LPU83_3214 (DUF1134 domain-containing protein) in Rhizobium favelukesii

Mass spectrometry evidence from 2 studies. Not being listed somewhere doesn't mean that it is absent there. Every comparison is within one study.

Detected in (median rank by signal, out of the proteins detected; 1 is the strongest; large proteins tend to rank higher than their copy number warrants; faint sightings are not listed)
- cultured cells; no. 730 of 3300 (1 study)

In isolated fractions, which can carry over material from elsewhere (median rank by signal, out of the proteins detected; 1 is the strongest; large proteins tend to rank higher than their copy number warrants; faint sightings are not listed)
- cultured cells, culture medium; no. 100 of 1000 (1 study)
- cultured cells, membranes; no. 460 of 2800 (1 study)